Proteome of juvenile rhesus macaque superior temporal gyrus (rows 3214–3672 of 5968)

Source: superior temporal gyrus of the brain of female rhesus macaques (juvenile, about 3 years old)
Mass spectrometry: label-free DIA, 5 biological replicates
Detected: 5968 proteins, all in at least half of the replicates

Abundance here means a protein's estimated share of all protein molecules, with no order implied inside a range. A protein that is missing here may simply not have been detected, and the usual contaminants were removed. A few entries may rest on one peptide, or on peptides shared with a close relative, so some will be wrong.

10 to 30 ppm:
id,protein_name
A0A1D5Q0P9,
A0A1D5Q263,
A0A1D5Q477,
A0A1D5Q5I4,
A0A1D5Q602,
A0A1D5Q6Q7,
A0A1D5Q7E8,
A0A1D5Q7X9,
A0A1D5Q8S7,
A0A1D5Q938,
A0A1D5QAX0,
A0A1D5QB71,
A0A1D5QD14,
A0A1D5QDL5,
A0A1D5QDY1,
A0A1D5QE57,
A0A1D5QFQ1,
A0A1D5QFZ0,
A0A1D5QHR8,
A0A1D5QJZ0,
A0A1D5QKA9,
A0A1D5QKQ0,
A0A1D5QKS0,
A0A1D5QKS3,
A0A1D5QL30,
A0A1D5QLH9,
A0A1D5QM63,
A0A1D5QNG0,
A0A1D5QRF5,
A0A1D5QTK4,
A0A1D5QUF7,
A0A1D5QUS2,
A0A1D5QXG4,
A0A1D5R143,
A0A1D5R167,
A0A1D5R2V6,
A0A1D5R7B1,
A0A1D5RAS0,
A0A1D5RAT4,
A0A1D5REH6,
A0A1D5RFB4,
ABCB7,"Iron-sulfur clusters transporter ABCB7, mitochondrial"
ABHD17B,Alpha/beta hydrolase domain-containing protein 17B
ACADS,"Short-chain specific acyl-CoA dehydrogenase, mitochondrial"
ACBD6,Acyl-CoA-binding domain-containing protein 6
ACOT4,palmitoyl-CoA hydrolase
ACSS2,"Acetyl-coenzyme A synthetase, cytoplasmic"
ADA,Adenosine deaminase
ADCY2,Adenylate cyclase type 2
ADGRL2,Adhesion G protein-coupled receptor L2
AGAP1,"Arf-GAP with GTPase, ANK repeat and PH domain-containing protein 1"
AGTPBP1,Cytosolic carboxypeptidase 1
AIFM3,Apoptosis inducing factor mitochondria associated 3
AKT1S1,AKT1 substrate 1
APOB,Apolipoprotein B-100
ARL10,ADP ribosylation factor like GTPase 10
ASNS,Asparagine synthetase [glutamine-hydrolyzing]
ASPA,Aspartoacylase
ASPSCR1,Tether containing UBX domain for GLUT4
ATXN10,Ataxin-10
BABAM2,BRISC and BRCA1-A complex member 2
BAG2,BAG family molecular chaperone regulator 2
BAI1,Brain-specific angiogenesis inhibitor 1
BORCS7,BLOC-1-related complex subunit 7
BRAF,non-specific serine/threonine protein kinase
BRINP2,BMP/retinoic acid inducible neural specific 2
C12orf5,"Fructose-2,6-bisphosphatase TIGAR"
C2CD4C,C2 calcium-dependent domain-containing protein 4C
C2orf55,Uncharacterized protein C2orf55
C9orf172,Uncharacterized protein C9orf172
CAMSAP2,Calmodulin regulated spectrin associated protein family member 2
CAPN5,Calpain-5
CARMIL1,Capping protein regulator and myosin 1 linker 1
CAVIN1,Caveolae associated protein 1
CCAR1,Cell division cycle and apoptosis regulator protein 1
CCDC25,Coiled-coil domain-containing protein 25
CDH8,Cadherin-8 preproprotein
CLEC2L,C-type lectin domain family 2 member L
CLNS1A,Methylosome subunit pICln
CMPK2,"UMP-CMP kinase 2, mitochondrial"
COA1,Cytochrome c oxidase assembly factor 1
CORO2A,Coronin
COX16,"Cytochrome c oxidase assembly protein COX16 homolog, mitochondrial"
COX19,Cytochrome c oxidase assembly protein COX19
CPEB3,Cytoplasmic polyadenylation element binding protein 3
CTTNBP2,Cortactin-binding protein 2
CUL7,Large ribosomal subunit protein uL2m
CYTH3,Cytohesin 3
DCX,Doublecortin
DECR2,"Peroxisomal 2,4-dienoyl-CoA reductase [(3E)-enoyl-CoA-producing]"
DIP2A,Disco interacting A
DOCK4,Dedicator of cytokinesis protein 4
DPM3,Dolichol-phosphate mannosyltransferase subunit 3
DPY19L1,Dpy-19 like C-mannosyltransferase 1
DUSP23,Dual specificity protein phosphatase 23
ECHDC1,Ethylmalonyl-CoA decarboxylase
ECPAS,Proteasome adapter and scaffold protein ECM29
EGK_00374,"Hydroxymethylglutaryl-CoA lyase, mitochondrial"
EGK_00589,Ras-related GTP-binding protein
EGK_00637,Phosphopantothenate--cysteine ligase
EGK_02142,DUF4706 domain-containing protein
EGK_03478,FGFR1 oncogene partner 2
EGK_03838,"Methionine--tRNA ligase, cytoplasmic"
EGK_03970,"Acyl-CoA synthetase short-chain family member 3, mitochondrial"
EGK_04169,Glycolipid transfer protein
EGK_06335,Very-long-chain 3-oxoacyl-CoA reductase
EGK_08372,Cytokine receptor-like factor 3
EGK_09125,non-specific serine/threonine protein kinase
EGK_10094,"Ferredoxin-2, mitochondrial"
EGK_10274,Epidermal growth factor receptor substrate 15-like 1
EGK_11687,Elongator complex protein 6
EGK_14450,Desmoplakin
EGK_16049,HCV F-transactivated protein 1
EGK_17531,Disintegrin and metalloproteinase domain-containing protein 10
EGK_17669,Semaphorin-7A
EGK_18699,Mitochondrial peptide methionine sulfoxide reductase
EGK_18828,Purine-rich element-binding protein gamma
EGK_18954,Transcription elongation factor
EGK_19013,Brefeldin A-inhibited guanine nucleotide-exchange protein 1
EGK_19207,NudC domain-containing protein 1
EGK_19547,MAGUK p55 subfamily member 7
EGK_19963,Metal transporter
EGK_20888,Cullin-4B
EHD2,EH domain containing 2
EIF2B3,Translation initiation factor eIF2B subunit gamma
ENTPD2,Ectonucleoside triphosphate diphosphohydrolase 2
ETHE1,"Persulfide dioxygenase ETHE1, mitochondrial"
F6TS77,
F6TZC2,
F6VD19,
F6W2W2,
F6WGK3,
F6WIE8,
F6WR41,
F6WRA7,
F6WXI6,
F6XVV5,
F6ZE75,
F7AG60,
F7ALB7,
F7ALQ3,
F7BZB2,
F7DGV0,
F7FQQ0,
F7GJF0,
F7GZW2,
F7H813,
F7H9T9,
F7HMG3,
FAM171A1,Family with sequence similarity 171 member A1
FBXO6,F-box only protein 6
FKBP1B,peptidylprolyl isomerase
FLII,Protein flightless-1 homolog
FNBP1L,Protein Dr1
FOXRED1,FAD-dependent oxidoreductase domain-containing protein 1
FSD1L,RING-type E3 ubiquitin transferase
G7NSK0,
GALK2,N-acetylgalactosamine kinase
GDF1,Growth differentiation factor 1
GFOD1,Gfo/Idh/MocA-like oxidoreductase domain containing 1
GHITM,Growth hormone-inducible transmembrane protein
GIGYF2,GRB10 interacting GYF protein 2
GM2A,Ganglioside GM2 activator
GNAL,Guanine nucleotide-binding protein G(olf) subunit alpha
GNPDA2,Glucosamine-6-phosphate isomerase
GOLM1,Golgi membrane protein 1
GRN,Progranulin
GZMK,Granzyme K
H9FSM7,
HARS1,"Histidine--tRNA ligase, cytoplasmic"
HMGCS1,Hydroxymethylglutaryl-CoA synthase
HSD17B6,17-beta-hydroxysteroid dehydrogenase type 6
JAGN1,Protein jagunal homolog 1
KTN1,Kinectin 1
L2HGDH,"L-2-hydroxyglutarate dehydrogenase, mitochondrial"
LAMTOR4,Ragulator complex protein LAMTOR4
LMTK2,Serine/threonine-protein kinase LMTK2
LNPEP,Leucyl-cystinyl aminopeptidase
LOC114674453,AAA+ ATPase domain-containing protein
LOC703365,Heterogeneous nuclear ribonucleoprotein H2
LOC716161,"Protein SCO2 homolog, mitochondrial"
LRRC4B,Leucine rich repeat containing 4B
LYRM1,LYR motif containing 1
MAPK12,mitogen-activated protein kinase
MAPK8IP3,C-Jun-amino-terminal kinase-interacting protein 3
MAST1,non-specific serine/threonine protein kinase
MAST3,non-specific serine/threonine protein kinase
MBD3,Cytochrome b-c1 complex subunit 10
MCAT,"Malonyl-CoA-acyl carrier protein transacylase, mitochondrial"
MCEE,"Methylmalonyl-CoA epimerase, mitochondrial"
MFSD6,Major facilitator superfamily domain-containing protein 6
MRPL19,Large ribosomal subunit protein bL19m
MRPL20,Large ribosomal subunit protein bL20m
MRPL23,Large ribosomal subunit protein uL23m
MRPL38,Large ribosomal subunit protein mL38
MRPS17,Small ribosomal subunit protein uS17m
MRPS24,Upregulator of cell proliferation
MRPS26,Small ribosomal subunit protein mS26
MYO1B,Unconventional myosin-Ib
NAA30,N-alpha-acetyltransferase 30
NDUFAF6,"NADH dehydrogenase (ubiquinone) complex I, assembly factor 6"
NFU1,"NFU1 iron-sulfur cluster scaffold homolog, mitochondrial"
NINJ2,Ninjurin 2
NKAIN3,Sodium/potassium-transporting ATPase subunit beta-1-interacting protein
NSMF,NMDA receptor synaptonuclear signaling and neuronal migration factor
NT5C2,Cytosolic purine 5'-nucleotidase
NUBP2,"NUBP iron-sulfur cluster assembly factor 2, cytosolic"
NUDT16L1,Tudor-interacting repair regulator protein
OLFM2,Olfactomedin 2
OSBPL6,Oxysterol-binding protein
OSTF1,Osteoclast-stimulating factor 1
PACSIN3,Protein kinase C and casein kinase substrate in neurons 3
PARS2,"Probable proline--tRNA ligase, mitochondrial"
PCDH19,Protocadherin-19
PCYT1A,choline-phosphate cytidylyltransferase
PDE4A,Phosphodiesterase
PDZD11,PDZ domain-containing protein 11
PECR,Peroxisomal trans-2-enoyl-CoA reductase
PEX5L,PEX5-related protein
PI4K2A,Phosphatidylinositol 4-kinase type 2
PIK3R1,Phosphatidylinositol 3-kinase regulatory subunit alpha
PIK3R4,Phosphoinositide 3-kinase regulatory subunit 4
PITRM1,"Presequence protease, mitochondrial"
PKLR,Pyruvate kinase
PLEKHA5,Pleckstrin homology domain containing A5
POMGNT2,"Protein O-linked-mannose beta-1,4-N-acetylglucosaminyltransferase 2"
PPM1L,Protein phosphatase 1L
PRCP,Lysosomal Pro-X carboxypeptidase
PSMD6,26S proteasome non-ATPase regulatory subunit 6
PTPRN,Protein tyrosine phosphatase receptor type N
PUM1,Pumilio homolog 1
Q6H2Y0,Beta-actin
RAB30,Ras-related protein Rab-30
RAB33A,small monomeric GTPase
RABGAP1L,Rab GTPase-activating protein 1-like
RABGEF1,Rab5 GDP/GTP exchange factor
RALB,small monomeric GTPase
RALYL,RNA-binding Raly-like protein isoform 1
RASGRF1,Ras protein specific guanine nucleotide releasing factor 1
RBBP5,Retinoblastoma-binding protein 5
RCC1,Regulator of chromosome condensation
RER1,Protein RER1
RIT1,small monomeric GTPase
RNF11,RING finger protein 11
RPS6KA2,Ribosomal protein S6 kinase
RPTOR,Regulatory-associated protein of mTOR
SBDS,Ribosome maturation protein SBDS
SCYL1,N-terminal kinase-like protein
SDCBP,Syndecan binding protein
SEC11C,Signal peptidase complex catalytic subunit SEC11
SEC14L2,SEC14 like lipid binding 2
SEC23IP,SEC23-interacting protein
SF3A1,Splicing factor 3A subunit 1
SH2D3C,SH2 domain containing 3C
SHROOM2,Shroom family member 2
SLC17A5,Sialin
SLC25A20,Mitochondrial carnitine/acylcarnitine carrier protein
SLC25A32,Solute carrier family 25 member 32
SLC27A1,Arachidonate--CoA ligase
SLC9A3R2,Na(+)/H(+) exchange regulatory cofactor NHE-RF2 isoform a
SLITRK1,SLIT and NTRK-like protein 1
SMU1,WD40 repeat-containing protein SMU1
SMYD5,Protein-lysine N-trimethyltransferase SMYD5
SNAPIN,SNARE-associated protein Snapin
SNN,Stannin
SORL1,Sortilin-related receptor
SPRYD7,SPRY domain-containing protein 7
SPTB,Spectrin beta chain
SRP68,Signal recognition particle subunit SRP68
STK38L,non-specific serine/threonine protein kinase
STRADA,STE20-related kinase adapter protein alpha
SYNGR2,Synaptogyrin
SYNRG,Synergin gamma
SYTL2,Synaptotagmin-like protein 2
TARS3,threonine--tRNA ligase
TBCE,Tubulin-specific chaperone E
TIMM21,Mitochondrial import inner membrane translocase subunit Tim21
TIMM23,Mitochondrial import inner membrane translocase subunit TIM23
TMED7,Transmembrane emp24 domain-containing protein 7
TMT1A,Thiol methyltransferase 1A
TMX2,Thioredoxin-related transmembrane protein 2
TNFAIP8L3,TNF alpha induced protein 8 like 3
TNPO2,Transportin 2
TNS1,Tensin-1
TOP2B,DNA topoisomerase 2
TRIM32,E3 ubiquitin-protein ligase TRIM32
TRPV2,Transient receptor potential cation channel subfamily V member 2
TSC22D4,TSC22 domain family member 4
TSPAN9,Tetraspanin-9
TTC9B,Tetratricopeptide repeat domain 9B
TTYH3,Protein tweety homolog
TXNDC5,Thioredoxin domain-containing protein 5
UBE2F,Ubiquitin conjugating enzyme E2 F (putative)
UBE3A,Ubiquitin-protein ligase E3A
UBE3C,Ubiquitin-protein ligase E3C
USP19,Ubiquitin carboxyl-terminal hydrolase 19
USP48,Ubiquitin carboxyl-terminal hydrolase 48
USP8,Ubiquitin carboxyl-terminal hydrolase 8
UVRAG,UV radiation resistance associated
VMP1,Vacuole membrane protein 1
WDR20,WD repeat-containing protein 20
WDR41,WD repeat-containing protein 41
WNK1,non-specific serine/threonine protein kinase
XKR4,XK-related protein
YIPF5,Protein YIPF
ZDHHC5,Palmitoyltransferase
ZNF514,Small ribosomal subunit protein uS5m

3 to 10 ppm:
id,protein
A0A1D5Q1R4,
A0A1D5Q2V1,
A0A1D5Q585,
A0A1D5Q7G4,
A0A1D5Q7W8,
A0A1D5QDE4,
A0A1D5QEG7,
A0A1D5QG41,
A0A1D5QIU6,
A0A1D5QJN3,
A0A1D5QJY8,
A0A1D5QYK6,
A0A1D5R0J5,
A0A1D5R5K7,
A0A1D5RDD4,
A0A1D5RFM4,
A0A1D5RFP2,
A0A1D5RHY7,
A0A1D5RIU6,
A0A1D5RJR7,
ABCG2,Broad substrate specificity ATP-binding cassette transporter ABCG2
ABLIM3,Actin binding LIM protein family member 3
ADCYAP1R1,Pituitary adenylate cyclase-activating polypeptide type I receptor
AGFG2,ArfGAP with FG repeats 2
AKAP1,"A-kinase anchor protein 1, mitochondrial"
ALDH3B1,Aldehyde dehydrogenase
AMIGO1,Amphoterin-induced protein 1
ANXA3,Annexin
ARMCX3,Armadillo repeat-containing X-linked protein 3
ASAP2,"ArfGAP with SH3 domain, ankyrin repeat and PH domain 2"
ATP13A1,Endoplasmic reticulum transmembrane helix translocase
BPHL,Biphenyl hydrolase like
CA11,Carbonic anhydrase-related protein 11
CCDC43,Coiled-coil domain-containing protein 43
CCDC93,Coiled-coil domain-containing protein 93
CD2BP2,CD2 cytoplasmic tail binding protein 2
CD53,Tetraspanin
CDC34,E2 ubiquitin-conjugating enzyme
CLCN4,Chloride channel protein
CLIC1,Chloride intracellular channel protein
CLIP3,CAP-Gly domain-containing linker protein 3
COMMD2,COMM domain containing 2
CPT2,"Carnitine O-palmitoyltransferase 2, mitochondrial"
CSK,Tyrosine-protein kinase
CYBC1,Essential for reactive oxygen species protein
CYGB,Cytoglobin
DCUN1D3,DCN1-like protein
DES,Desmin
DKK3,Dickkopf-related protein 3
EGK_04494,Sodium channel protein
EGK_05436,Exocyst complex component
EGK_05886,7-dehydrocholesterol reductase
EGK_06290,RRM domain-containing protein
EGK_07722,Endoplasmic reticulum metallopeptidase 1
EGK_07898,Serine palmitoyltransferase 1
EGK_11359,E3 ubiquitin-protein ligase
EGK_11633,Zinc finger piccolo-type domain-containing protein
EGK_14797,Man1/Src1-like C-terminal domain-containing protein
EGK_18628,Ig-like domain-containing protein
EPHA7,Ephrin type-A receptor 7
EXOC6,Exocyst complex component
F6QL03,
F6QM55,
F6S3T8,
F6W422,
F6Y8E2,
F7B7V1,
F7CBS4,
F7FKY6,
F7GC57,
F7GHV7,
F7GLR3,
F7HET5,
FAM115A,Protein FAM115A isoform 1
FAM98A,Family with sequence similarity 98 member A
GABRA3,Gamma-aminobutyric acid type A receptor subunit alpha3
GAN,Gigaxonin
GATAD2B,GATA zinc finger domain containing 2B
GATSL2,Cytosolic arginine sensor for mTORC1 subunit 2
GRM1,Metabotropic glutamate receptor 1
H9FRH3,
H9FUN4,
HECW2,HECT-type E3 ubiquitin transferase
I2CXM5,
IMPDH2,Inosine-5'-monophosphate dehydrogenase
IPO4,Importin 4
ITSN2,Intersectin-2 isoform 1
JAKMIP3,Janus kinase and microtubule interacting protein 3
KHDRBS2,"KH domain-containing, RNA-binding, signal transduction-associated protein 2"
LRRC20,Leucine rich repeat containing 20
LRRC4C,Leucine rich repeat containing 4C
LRRFIP1,LRR binding FLII interacting protein 1
MAP3K4,Mitogen-activated protein kinase kinase kinase 4
MARCHF5,E3 ubiquitin-protein ligase MARCHF5
MEF2B,Myocyte enhancer factor 2B
MRPL44,Large ribosomal subunit protein mL44
MRPL46,Large ribosomal subunit protein mL46
MRPS33,Small ribosomal subunit protein mS33
NACAD,NAC alpha domain containing
NCOA5,Nuclear receptor coactivator 5
NELL2,Protein kinase C-binding protein NELL2
NLE1,Notchless protein homolog 1
NLGN1,Neuroligin-1
NPHP1,Nephrocystin-1
NTPCR,Cancer-related nucleoside-triphosphatase
NUBP1,Cytosolic Fe-S cluster assembly factor NUBP1
ORMDL3,ORMDL sphingolipid biosynthesis regulator 3
PAK5,non-specific serine/threonine protein kinase
PLLP,Plasmolipin
PLSCR3,Phospholipid scramblase
PLXNA2,Plexin-A2
PLXNB2,Plexin-B2
PMP2,Myelin P2 protein
POLR2H,"DNA-directed RNA polymerases I, II, and III subunit RPABC3"
PPP1R14A,Protein phosphatase 1 regulatory subunit 14
PPP1R3F,Protein phosphatase 1 regulatory subunit 3F isoform 1
PTK2,Focal adhesion kinase 1
PTP4A1,protein-tyrosine-phosphatase
PYCR3,Pyrroline-5-carboxylate reductase
RAE1,Rae1 protein homolog
RGMA,Repulsive guidance molecule BMP co-receptor a
RGS20,Regulator of G-protein signaling 20
RMND5A,RING-type E3 ubiquitin transferase
RTN4R,Reticulon 4 receptor
SCN4B,Sodium channel regulatory subunit beta-4
SEC61B,Protein transport protein Sec61 subunit beta
SLC12A6,Solute carrier family 12 member 6
SLC14A1,Urea transporter
SMAD3,Mothers against decapentaplegic homolog
SMYD3,Histone-lysine N-methyltransferase SMYD3
SNRPE,Small nuclear ribonucleoprotein E
SNTB2,Beta-2-syntrophin
SORCS3,VPS10 domain-containing receptor SorCS3
STAMBP,STAM-binding protein
STARD7,"StAR-related lipid transfer protein 7, mitochondrial"
SUPT16H,FACT complex subunit
SYAP1,Synapse-associated protein 1
THEM4,Acyl-coenzyme A thioesterase THEM4
TJP2,Tight junction protein 2
TM9SF4,Transmembrane 9 superfamily member
TMEM70,Transmembrane protein 70
TMEM9B,TMEM9 domain family member B
TSC22D2,TSC22 domain family member 2
TUSC3,Tumor suppressor candidate 3
UAP1,UDP-N-acetylhexosamine pyrophosphorylase
UMPS,Uridine 5'-monophosphate synthase
VCPIP1,Deubiquitinating protein VCPIP1
VKORC1L1,vitamin-K-epoxide reductase (warfarin-sensitive)
WDR91,WD repeat-containing protein 91
YOD1,Ubiquitin thioesterase OTU
ZFYVE21,Zinc finger FYVE-type containing 21
ZMIZ2,Zinc finger MIZ-type containing 2